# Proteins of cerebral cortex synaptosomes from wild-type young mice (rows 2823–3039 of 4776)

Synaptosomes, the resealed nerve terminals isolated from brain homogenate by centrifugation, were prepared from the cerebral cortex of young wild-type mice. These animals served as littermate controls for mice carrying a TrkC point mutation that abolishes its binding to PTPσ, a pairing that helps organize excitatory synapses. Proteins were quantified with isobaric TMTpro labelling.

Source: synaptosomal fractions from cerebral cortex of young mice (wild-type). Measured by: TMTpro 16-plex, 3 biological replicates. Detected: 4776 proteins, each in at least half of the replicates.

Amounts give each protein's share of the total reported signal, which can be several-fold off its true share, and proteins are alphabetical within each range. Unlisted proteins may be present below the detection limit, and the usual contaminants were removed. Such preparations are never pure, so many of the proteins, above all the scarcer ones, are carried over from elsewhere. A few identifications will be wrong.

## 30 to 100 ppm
Gene	Protein id	Protein name	Annotated in
Abca2	P41234	ATP-binding cassette sub-family A member 2	endosome membrane and lysosome
Abca3	Q8R420	Phospholipid-transporting ATPase ABCA3	endosome and multivesicular body membrane
Abhd10	Q6PE15	Palmitoyl-protein thioesterase ABHD10, mitochondrial	mitochondrion
Acbd3	Q8BMP6	Golgi resident protein GCP60	Golgi and mitochondrion
Acot2	Q9QYR9	Acyl-coenzyme A thioesterase 2, mitochondrial	mitochondrion
Actl6b	Q99MR0	Actin-like protein 6B	nucleus
Adam10	O35598	Disintegrin and metalloproteinase domain-containing protein 10	cell membrane and Golgi
Ago1/Ago3	Q8CJG1	Protein argonaute-1	cytoplasm and p-body
Alg10b	Q3UGP8	Dol-P-Glc:Glc(2)Man(9)GlcNAc(2)-PP-Dol alpha-1,2-glucosyltransferase	endoplasmic reticulum
Angel2	Q8K1C0	Protein angel homolog 2	
Ankmy2	Q3TPE9	Ankyrin repeat and MYND domain-containing protein 2	cell projection and cilium
Anxa2	P07356	Annexin A2	secreted and extracellular space
Ap3m2	Q8R2R9	AP-3 complex subunit mu-2	Golgi and cytoplasmic vesicle membrane
Arl6ip1	Q9JKW0	ADP-ribosylation factor-like protein 6-interacting protein 1	endomembrane system and endoplasmic reticulum
Arpc5	Q9CPW4	Actin-related protein 2/3 complex subunit 5	cytoplasm and cytoskeleton
Arpin	Q9D0A3	Arpin	cell projection and lamellipodium
Arsa	P50428	Arylsulfatase A	endoplasmic reticulum and lysosome
Aspscr1	Q8VBT9	Tether containing UBX domain for GLUT4	endomembrane system and endoplasmic reticulum
Avl9	Q80U56	Late secretory pathway protein AVL9 homolog	recycling endosome and membrane
Bcar1	Q61140	Breast cancer anti-estrogen resistance protein 1	cell junction and focal adhesion
Bckdk	O55028	Branched-chain alpha-ketoacid dehydrogenase kinase	mitochondrion
Bnip3	O55003	BCL2/adenovirus E1B 19 kDa protein-interacting protein 3	mitochondrion
Brcc3	P46737	Lys-63-specific deubiquitinase BRCC36	nucleus and cytoplasm
Bzw2/Bzw1	Q91VK1	eIF5-mimic protein 1	cytoplasm
C1ql3	Q9ESN4	Complement C1q-like protein 3	secreted
Camk1	Q91YS8	Calcium/calmodulin-dependent protein kinase type 1	cytoplasm and nucleus
Camkk1	Q8VBY2	Calcium/calmodulin-dependent protein kinase kinase 1	cytoplasm and nucleus
Carmil1	Q6EDY6	F-actin-uncapping protein LRRC16A	cytoplasm and cytoskeleton
Carmil2	Q3V3V9	Capping protein, Arp2/3 and myosin-I linker protein 2	cytoplasm and cytoskeleton
Carmil3	Q3UFQ8	Capping protein, Arp2/3 and myosin-I linker protein 3	cytoplasm and cell membrane
Chgb	P16014	Secretogranin-1	secreted
Chn1	Q91V57	N-chimaerin	
Clec2l	P0C7M9	C-type lectin domain family 2 member L	membrane
Cmas	Q99KK2	N-acylneuraminate cytidylyltransferase	nucleus
Cntfr	O88507	Ciliary neurotrophic factor receptor subunit alpha	cell membrane
Cpox	P36552	Oxygen-dependent coproporphyrinogen-III oxidase, mitochondrial	mitochondrion
Ctps1	P70698	CTP synthase 1	cytoplasm and cytosol
Ctsf	Q9R013	Cathepsin F	lysosome
Cul4b	A2A432	Cullin-4B	cytoplasm and nucleus
Cygb	Q9CX80	Cytoglobin	cytoplasm and nucleus
Dcc	P70211	Netrin receptor DCC	membrane
Dcps	Q9DAR7	m7GpppX diphosphatase	cytoplasm and nucleus
Dctn5	Q9QZB9	Dynactin subunit 5	cytoplasm and cytoskeleton
Dennd1a	Q8K382	DENN domain-containing protein 1A	cytoplasmic vesicle and clathrin-coated vesicle membrane
Dhcr24	Q8VCH6	Delta(24)-sterol reductase	endoplasmic reticulum and Golgi
Dhrs7	Q9CXR1	Dehydrogenase/reductase SDR family member 7	endoplasmic reticulum
Dhx29	Q6PGC1	ATP-dependent RNA helicase DHX29	cytoplasm
Dock2	Q8C3J5	Dedicator of cytokinesis protein 2	endomembrane system and cytoplasm
Dpm1	O70152	Dolichol-phosphate mannosyltransferase subunit 1	endoplasmic reticulum
Dusp3	Q9D7X3	Dual specificity protein phosphatase 3	nucleus and cytoplasm
Echdc1	Q9D9V3	Ethylmalonyl-CoA decarboxylase	cytoplasm and cytosol
Eef1b	O70251	Elongation factor 1-beta	
Efnb2	P52800	Ephrin-B2	cell membrane and cell junction
Eif3i	Q9QZD9	Eukaryotic translation initiation factor 3 subunit I	cytoplasm
Eml6	Q5SQM0	Echinoderm microtubule-associated protein-like 6	cytoplasm and cytoskeleton
Epm2aip1	Q8VEH5	EPM2A-interacting protein 1	endoplasmic reticulum
Ermp1	Q3UVK0	Endoplasmic reticulum metallopeptidase 1	endoplasmic reticulum
Faf1	P54731	FAS-associated factor 1	nucleus
Faim2	Q8K097	Protein lifeguard 2	cell membrane and membrane raft
Fam91a1	Q3UVG3	Protein FAM91A1	Golgi and cytoplasmic vesicle
Far1	Q922J9	Fatty acyl-CoA reductase 1	peroxisome
Fhl2	O70433	Four and a half LIM domains protein 2	cytoplasm and nucleus
Fibcd1	A2AV25	Fibrinogen C domain-containing protein 1	membrane
Gas2l1	Q8JZP9	GAS2-like protein 1	cytoplasm and cytoskeleton
Gba1	P17439	Lysosomal acid glucosylceramidase	lysosome
Gba2	Q69ZF3	Non-lysosomal glucosylceramidase	endoplasmic reticulum and Golgi
Gcsh	Q91WK5	Glycine cleavage system H protein, mitochondrial	mitochondrion
Gga1	Q8R0H9	ADP-ribosylation factor-binding protein GGA1	Golgi and endosome membrane
Ggct	Q9D7X8	Gamma-glutamylcyclotransferase	
Gpr162	Q3UN16	Probable G-protein coupled receptor 162	cell membrane
Gpr37l1	Q99JG2	G-protein coupled receptor 37-like 1	cell membrane and cell projection
Gramd1a	Q8VEF1	Protein Aster-A	endoplasmic reticulum and cell membrane
Grin2d/Grin2b	Q03391	Glutamate receptor ionotropic, NMDA 2D	cell membrane and postsynaptic cell membrane
Grk6	O70293	G protein-coupled receptor kinase 6	membrane
Gsg1l	D3Z7H4	Germ cell-specific gene 1-like protein	cell membrane and synapse
Gys1	Q9Z1E4	Glycogen [starch] synthase, muscle	
Haghl	Q9DB32	Hydroxyacylglutathione hydrolase-like protein	
Herc2	Q4U2R1	E3 ubiquitin-protein ligase HERC2	cytoplasm and cytoskeleton
Hnrnpa0	Q9CX86	Heterogeneous nuclear ribonucleoprotein A0	nucleus
Hnrnpc	Q9Z204	Heterogeneous nuclear ribonucleoproteins C1/C2	nucleus
Hnrnpf	Q9Z2X1	Heterogeneous nuclear ribonucleoprotein F	nucleus and nucleoplasm
Htra1	Q9R118	Serine protease HTRA1	cell membrane and secreted
Iba57	Q8CAK1	Iron-sulfur cluster assembly factor IBA57, mitochondrial	mitochondrion
Inpp5f	Q8CDA1	Phosphatidylinositide phosphatase SAC2	membrane and clathrin-coated pit
Insrr	Q9WTL4	Insulin receptor-related protein	membrane
Ipo9	Q91YE6	Importin-9	cytoplasm and nucleus
Itfg1	Q99KW9	T-cell immunomodulatory protein	secreted and membrane
Kcnj16	Q9Z307	Inward rectifier potassium channel 16	membrane and basolateral cell membrane
Kctd8/Kctd12	Q50H33	BTB/POZ domain-containing protein KCTD8	presynaptic cell membrane and postsynaptic cell membrane
Kif5a	P33175	Kinesin heavy chain isoform 5A	cytoplasm and perinuclear region
Ksr2	Q3UVC0	Kinase suppressor of Ras 2	cytoplasm and membrane
Lactb2	Q99KR3	Endoribonuclease LACTB2	mitochondrion
Limd2	Q8BGB5	LIM domain-containing protein 2	cytoplasm and nucleus
Lmna/Lmnb1/Lmnb2	P48678	Prelamin-A/C	nucleus and nucleoplasm
Lrrtm2	Q8BGA3	Leucine-rich repeat transmembrane neuronal protein 2	cell membrane and postsynaptic cell membrane
Macrod2	Q3UYG8	ADP-ribose glycohydrolase MACROD2	nucleus
Map2k6	P70236	Dual specificity mitogen-activated protein kinase kinase 6	nucleus and cytoplasm
Map3k5	O35099	Mitogen-activated protein kinase kinase kinase 5	cytoplasm and endoplasmic reticulum
Mapk8ip1	Q9WVI9	C-Jun-amino-terminal kinase-interacting protein 1	cytoplasm and perinuclear region
Mertk	Q60805	Tyrosine-protein kinase Mer	cell membrane
Mios	Q8VE19	GATOR2 complex protein MIOS	lysosome
Mrpl19	Q9D338	Large ribosomal subunit protein bL19m	mitochondrion
Mrpl21	Q9D1N9	Large ribosomal subunit protein bL21m	mitochondrion
Mrpl38	Q8K2M0	Large ribosomal subunit protein mL38	mitochondrion
Mrs2	Q5NCE8	Magnesium transporter MRS2 homolog, mitochondrial	mitochondrion
Msra	Q9D6Y7	Mitochondrial peptide methionine sulfoxide reductase	mitochondrion and cytoplasm
Mterf2	Q8BKY8	Transcription termination factor 2, mitochondrial	mitochondrion
Mtmr6	Q8VE11	Phosphatidylinositol-3,5-bisphosphate 3-phosphatase MTMR6	cytoplasm and endoplasmic reticulum
Myo1b	P46735	Unconventional myosin-Ib	
Nck1	Q99M51	SH2/SH3 adapter protein Nck1	cytoplasm and endoplasmic reticulum
Nckap1l	Q8K1X4	Nck-associated protein 1-like	membrane and cytoplasm
Ncstn	P57716	Nicastrin	membrane and cytoplasmic vesicle membrane
Ndufa5	Q9CPP6	NADH dehydrogenase [ubiquinone] 1 alpha subcomplex subunit 5	mitochondrion
Ndufb10	Q9DCS9	NADH dehydrogenase [ubiquinone] 1 beta subcomplex subunit 10	mitochondrion
Nemf	Q8CCP0	Ribosome quality control complex subunit NEMF	cytoplasm and cytosol
Neto2	Q8BNJ6	Neuropilin and tolloid-like protein 2	cell membrane
Nqo1	Q64669	NAD(P)H dehydrogenase [quinone] 1	cytoplasm and cytosol
Nt5c3a	Q9D020	Cytosolic 5'-nucleotidase 3A	cytoplasm
Nudt5	Q9JKX6	ADP-sugar pyrophosphatase	nucleus
Nup93	Q8BJ71	Nuclear pore complex protein Nup93	nucleus and nuclear pore complex
Otud7a	Q8R554	OTU domain-containing protein 7A	cytoplasm and nucleus
P4ha1	Q60715	Prolyl 4-hydroxylase subunit alpha-1	endoplasmic reticulum
Pag1	Q3U1F9	Phosphoprotein associated with glycosphingolipid-enriched microdomains 1	cell membrane
Parp1	P11103	Poly [ADP-ribose] polymerase 1	chromosome and nucleus
Pcyt1b	Q811Q9	Choline-phosphate cytidylyltransferase B	endoplasmic reticulum and cytoplasm
Pdxdc1	Q99K01	Pyridoxal-dependent decarboxylase domain-containing protein 1	
Pex11b	Q9Z210	Peroxisomal membrane protein 11B	peroxisome
Pgam2	O70250	Phosphoglycerate mutase 2	
Pigk	Q9CXY9	GPI-anchor transamidase	endoplasmic reticulum
Pitpnm3	Q3UHE1	Membrane-associated phosphatidylinositol transfer protein 3	endomembrane system
Pld2	P97813	Phospholipase D2	cell membrane
Plekhg5	Q66T02	Pleckstrin homology domain-containing family G member 5	cytoplasm and perinuclear region
Pmm2	Q9Z2M7	Phosphomannomutase 2	cytoplasm
Ppm1f	Q8CGA0	Protein phosphatase 1F	
Ppm1g	Q61074	Protein phosphatase 1G	nucleus and membrane
Ppm1l	Q8BHN0	Protein phosphatase 1L	membrane
Ppp4r4	Q8C0Y0	Serine/threonine-protein phosphatase 4 regulatory subunit 4	cytoplasm
Prkaa2	Q8BRK8	5'-AMP-activated protein kinase catalytic subunit alpha-2	cytoplasm and nucleus
Prkag1	O54950	5'-AMP-activated protein kinase subunit gamma-1	
Prune1	Q8BIW1	Exopolyphosphatase PRUNE1	cytoplasm and nucleus
Psap	Q61207	Prosaposin	secreted and lysosome
Psmd9	Q9CR00	26S proteasome non-ATPase regulatory subunit 9	
Ptpn1	P35821	Tyrosine-protein phosphatase non-receptor type 1	endoplasmic reticulum
Ptprn	Q60673	Receptor-type tyrosine-protein phosphatase-like N	membrane and cytoplasmic vesicle
R3hdm2	Q80TM6	R3H domain-containing protein 2	nucleus
Rab33a	P97950	Ras-related protein Rab-33A	cell membrane
Rai14/Phactr1	Q9EP71	Ankycorbin	cytoplasm and cytoskeleton
Rasgrp2	Q9QUG9	RAS guanyl-releasing protein 2	cytoplasm and cytosol
Rbp1	Q00915	Retinol-binding protein 1	cytoplasm and lipid droplet
Rcn2	Q8BP92	Reticulocalbin-2	endoplasmic reticulum
Rell2	Q8BRJ3	RELT-like protein 2	cell membrane
Reps2	Q80XA6	RalBP1-associated Eps domain-containing protein 2	cytoplasm
Rlbp1	Q9Z275	Retinaldehyde-binding protein 1	cytoplasm
Rp2	Q9EPK2	Protein XRP2	cell membrane and cell projection
Rps6kc1	Q8BLK9	Ribosomal protein S6 kinase delta-1	cytoplasm and membrane
Rragc	Q99K70	Ras-related GTP-binding protein C	cytoplasm and nucleus
Rsu1	Q01730	Ras suppressor protein 1	
RtcA	Q9D7H3	RNA 3'-terminal phosphate cyclase	nucleus and nucleoplasm
Rufy2	Q8R4C2	RUN and FYVE domain-containing protein 2	nucleus
Sart3	Q9JLI8	Spliceosome associated factor 3, U4/U6 recycling protein	nucleus and nucleoplasm
Sbf2	E9PXF8	Myotubularin-related protein 13	cytoplasm and perinuclear region
Scrn3	Q3TMH2	Secernin-3	
Sdc4	O35988	Syndecan-4	membrane and secreted
Sec61a1/Sec61a2	P61620	Protein transport protein Sec61 subunit alpha isoform 1	endoplasmic reticulum
Sema4d	O09126	Semaphorin-4D	cell membrane
Serpina1b	P22599	Alpha-1-antitrypsin 1-2	secreted
Shisa7	Q8C3Q5	Protein shisa-7	postsynaptic density membrane
Sipa1l2	Q80TE4	Signal-induced proliferation-associated 1-like protein 2	
Slc13a5	Q67BT3	Na(+)/citrate cotransporter	cell membrane
Slc20a2	Q80UP8	Sodium-dependent phosphate transporter 2	cell membrane and apical cell membrane
Slc25a10	Q9QZD8	Mitochondrial dicarboxylate carrier	mitochondrion
Slc25a44	Q8BGF9	Solute carrier family 25 member 44	mitochondrion
Slc6a7	Q6PGE7	Sodium-dependent proline transporter	synaptic cell membrane
Slitrk1	Q810C1	SLIT and NTRK-like protein 1	membrane and secreted
Slitrk5	Q810B7	SLIT and NTRK-like protein 5	membrane
Snx15	Q91WE1	Sorting nexin-15	cytoplasm and membrane
Sorcs3	Q8VI51	VPS10 domain-containing receptor SorCS3	cell membrane and synaptic cell membrane
Sqstm1	Q64337	Sequestosome-1	cytoplasmic vesicle and autophagosome
Srm	Q64674	Spermidine synthase	
Srprb	P47758	Signal recognition particle receptor subunit beta	endoplasmic reticulum
Ssb	P32067	Lupus La protein homolog	nucleus
St13	Q99L47	Hsc70-interacting protein	cytoplasm
St8sia3	Q64689	Alpha-N-acetylneuraminate alpha-2,8-sialyltransferase ST8SIA3	Golgi
Stambp	Q9CQ26	STAM-binding protein	nucleus and membrane
Stmn1/Stmn2	P54227	Stathmin	cytoplasm and cytoskeleton
Stx17	Q9D0I4	Syntaxin-17	endoplasmic reticulum and smooth endoplasmic reticulum membrane
Stx6	Q9JKK1	Syntaxin-6	Golgi and recycling endosome membrane
Surf4	Q64310	Surfeit locus protein 4	endoplasmic reticulum and Golgi
Syt11	Q9R0N3	Synaptotagmin-11	cytoplasmic vesicle membrane and perikaryon
Syt5	Q9R0N5	Synaptotagmin-5	cytoplasmic vesicle and secretory vesicle
Syt6	Q9R0N8	Synaptotagmin-6	cytoplasmic vesicle and secretory vesicle
Tbk1	Q9WUN2	Serine/threonine-protein kinase TBK1	cytoplasm
Timm17b	Q9Z0V7	Mitochondrial import inner membrane translocase subunit Tim17-B	mitochondrion
Timmdc1	Q8BUY5	Complex I assembly factor TIMMDC1, mitochondrial	mitochondrion
Tmem259	Q8CIV2	Membralin	endoplasmic reticulum
Tmem9	Q9CR23	Proton-transporting V-type ATPase complex assembly regulator TMEM9	lysosome and late endosome membrane
Trak1	Q6PD31	Trafficking kinesin-binding protein 1	cytoplasm and nucleus
Trim28	Q62318	Transcription intermediary factor 1-beta	nucleus
Tspan2	Q922J6	Tetraspanin-2	membrane
Ttc3	O88196	E3 ubiquitin-protein ligase TTC3	nucleus and cytoplasm
Ttc39b	Q8BYY4	Tetratricopeptide repeat protein 39B	
Tub	P50586	Tubby protein	cytoplasm and nucleus
Uap1l1	Q3TW96	UDP-N-acetylhexosamine pyrophosphorylase-like protein 1	
Ube4a	E9Q735	Ubiquitin conjugation factor E4 A	cytoplasm
Ubr3	Q5U430	E3 ubiquitin-protein ligase UBR3	membrane
Unc5c	O08747	Netrin receptor UNC5C	cell membrane and cell surface
Usp20	Q8C6M1	Ubiquitin carboxyl-terminal hydrolase 20	cytoplasm and endoplasmic reticulum
Usp8	Q80U87	Ubiquitin carboxyl-terminal hydrolase 8	cytoplasm and nucleus
Vamp4	O70480	Vesicle-associated membrane protein 4	Golgi
Vars2	Q3U2A8	Valine--tRNA ligase, mitochondrial	mitochondrion
Vkorc1l1	Q6TEK5	Vitamin K epoxide reductase complex subunit 1-like protein 1	endoplasmic reticulum
Wasf2	Q8BH43	Actin-binding protein WASF2	cytoplasm and cytoskeleton
Wwp1	Q8BZZ3	NEDD4-like E3 ubiquitin-protein ligase WWP1	cytoplasm and cell membrane
Wwp2	Q9DBH0	NEDD4-like E3 ubiquitin-protein ligase WWP2	nucleus
Xpnpep3	B7ZMP1	Xaa-Pro aminopeptidase 3	mitochondrion and cytoplasm
Zfyve1	Q810J8	Zinc finger FYVE domain-containing protein 1	Golgi and endoplasmic reticulum
Zranb2	Q9R020	Zinc finger Ran-binding domain-containing protein 2	nucleus